Gossypium hirsutum LOC107911553, phosphoglucomutase (alpha-D-glucose-1,6-bisphosphate-dependent)

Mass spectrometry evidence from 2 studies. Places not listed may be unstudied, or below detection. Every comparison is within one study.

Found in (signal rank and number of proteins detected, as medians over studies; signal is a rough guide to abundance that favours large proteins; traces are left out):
mature pollen: no. 23 of 4400 (1 study)
pollen, binucleate microspore stage: no. 51 of 4500 (1 study)
anther: no. 66 of 3100 (1 study)
pollen, uninucleate microspore stage: no. 180 of 4400 (1 study)
pollen, tetrad stage: no. 190 of 4400 (1 study)
pollen: no. 80 of 810 (1 study)
leaf: no. 710 of 3000 (1 study)